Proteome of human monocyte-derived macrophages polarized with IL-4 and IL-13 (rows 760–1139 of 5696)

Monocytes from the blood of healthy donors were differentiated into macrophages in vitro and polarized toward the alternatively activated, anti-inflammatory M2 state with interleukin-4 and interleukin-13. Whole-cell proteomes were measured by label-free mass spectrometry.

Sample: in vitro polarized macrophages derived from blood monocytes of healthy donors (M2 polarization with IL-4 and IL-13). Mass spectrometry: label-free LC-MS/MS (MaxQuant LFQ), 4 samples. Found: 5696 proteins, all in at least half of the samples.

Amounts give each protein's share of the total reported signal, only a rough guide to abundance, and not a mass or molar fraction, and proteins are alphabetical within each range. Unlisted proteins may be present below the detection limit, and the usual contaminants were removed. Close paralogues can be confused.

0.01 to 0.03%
* ABCE1
* ABR
* ABRACL
* ACAA1
* ACADM
* ACOT2
* ACOT9
* ACP2
* ACP5
* ACSL3
* ADA
* ADA2
* ADAR
* ADK
* ADPGK
* AGPS
* AIMP1
* ALDH3A2
* ALYREF
* ANKFY1
* AP1G1
* AP2B1
* AP3D1
* APEH
* APEX1
* API5
* APOE
* APPL1
* ARHGAP18
* ARHGAP45
* ARHGEF1
* ARHGEF2
* ASPH
* ATP13A1
* ATP5MG
* ATP5PF
* ATP6V0C
* ATP6V1D
* ATP6V1F
* ATPAF1
* BANF1
* BTK
* BZW1
* CAB39
* CAPRIN1
* CBX3
* CCDC47
* CCDC88A
* CCL18
* CD74
* CD81
* CDC37
* CDK5
* CELF2
* CERT1
* CHMP4B
* CKAP4
* CLIC2
* CLINT1
* CMPK1
* CNBP
* CNN2
* CNP
* COPZ1
* COX5B
* CPNE1
* CPNE3
* CSK
* CSRP1
* CUTA
* CYB5R1
* CYC1
* DCXR
* DDB1
* DDT/DDTL
* DDX6
* DERA
* DHRS7
* DHX15
* DIAPH1
* DLST
* DMXL2
* DNAJA1
* DNAJB11
* DNAJC13
* DNAJC3
* DNASE2
* DNM1L
* DNPEP
* DNPH1
* DOCK10
* DOCK8
* DPP3
* DSTN
* DUSP3
* DYNC1LI1
* ECH1
* ECPAS
* EFTUD2
* EIF2S2
* EIF3D
* EIF3E
* EIF3F
* EIF3I
* EIF3M
* EIF4B
* EIF4G2
* EIF4H
* EIF5
* EIF5B
* ELAVL1
* ELMO1
* ELOB
* EML4
* ERH
* ETF1
* ETFB
* ETHE1
* FABP4
* FAM120A
* FCHO2
* FKBP2
* FKBP3
* FKBP4
* FKBP5
* FOLR2
* FUBP1
* GALK1
* GALM
* GART
* GATD3
* GBA1
* GBE1
* GBP1
* GCLC
* GDI1
* GET3
* GFPT1
* GIT2
* GLA
* GLG1
* GLRX3
* GLS
* GNA13
* GNAI3
* GRHPR
* GSDME
* GSS
* GYG1
* H3-7
* H6PD
* HADH
* HDGF
* HGS
* HLA-DMA
* HLA-DPB1
* HM13
* HNMT
* HNRNPA0
* HNRNPAB
* HNRNPDL
* HNRNPR
* HNRNPUL1
* HP1BP3
* HPCAL1/HPCA
* HPRT1
* HSD17B12
* HTATIP2
* HTT
* HUWE1
* IARS2
* IDH3A
* ILF2
* IMPDH2
* IPO5
* IPO7
* IRF5
* IST1
* ITGB1
* ITGB5
* ITPR2
* KCNAB2
* KHDRBS1
* KLC1
* KPNA4
* LAMTOR1
* LARS1
* LILRB1
* LMNB2
* LY75
* LYN
* LYPLA2
* MANBA
* MANF
* MAP1S
* MAP3K2
* MAPK14
* MARS1
* MIF
* MOGS
* MPP1
* MT-CO2
* MTDH
* MTPN
* MYDGF
* MYL1/MYL3
* MYO1E
* NAA15
* NAGLU
* NAIP
* NAP1L1
* NAPRT
* NCF1
* NDUFA9
* NDUFS1
* NFKB1
* NFKB2
* NIBAN1
* NIPSNAP2
* NMES1
* NOMO1
* NPC1
* NSFL1C
* NUDC
* NUMA1
* NUTF2
* OAS3
* OLA1
* P4HA1
* PABPC4
* PAICS
* PARVG
* PC
* PCBP2
* PDHA1
* PDHB
* PDLIM5
* PDXDC1
* PECAM1
* PFKP
* PGM1
* PITHD1
* PITRM1
* PLBD1
* PLCB2
* PLCG2
* PLOD3
* PPA1
* PPA2
* PPIF
* PPP1R18
* PPP1R7
* PPP2CA
* PRAM1
* PRCP
* PRDX4
* PREP
* PRPF19
* PRPS1
* PSMB3
* PSMB4
* PSMD12
* PSMD14
* PSMD7
* PTMA
* PTPA
* RAB18
* RAB1B
* RAB21
* RAB35
* RAB3GAP2
* RAB8A
* RAD23B
* RALY
* RBBP4
* RBM14
* RBM3
* RBMX
* RDH11
* RDX
* RFTN1
* RPL19
* RPL22
* RPL24
* RPL26
* RPL28
* RPL31
* RPL35
* RPL35A
* RPL37A
* RPS21
* RPS23
* RPS26/RPS26P11
* RPS28
* RPS29
* RTN3
* RUFY1
* SACM1L
* SARS1
* SASH3
* SCAMP2
* SEC23A
* SEC23B
* SEC24D
* SEC61A1
* SERBP1
* SERPINB6
* SF3A1
* SF3A3
* SF3B2
* SF3B3
* SFXN3
* SH3BP1
* SIGLEC1
* SLC25A1
* SLC25A11
* SNRNP70
* SNRPB/SNRPN
* SNRPD2
* SNU13
* SNX27
* SOAT1
* SORD
* SPAG9
* SPCS2
* SRI
* SRP68
* SRP9
* SRSF7
* SSBP1
* SSR4
* STAT3
* STAT5A
* STRAP
* STT3A
* STX7
* SUB1
* SUCLG1
* SUCLG2
* SYNGR2
* TAPBP
* TARS1
* TBCA
* TES
* THRAP3
* TMEM33
* TMPO
* TNFAIP2
* TNPO1
* TOM1
* TPR
* TRPV2
* TUBB6
* TUBB8
* TXNDC12
* TXNDC17
* TXNL1
* U2AF1
* UBA6
* UBAP2L
* UBE2N/UBE2NL
* UBE2V1
* UFL1
* UNC45A
* UPF1
* UROD
* USP14
* USP9X
* UTS2
* VAC14
* VAMP8
* VAV1
* VPS35L
* VPS4B
* WAS
* WASHC4
* WASHC5
* WDFY4
* XPNPEP1
* ZC3HAV1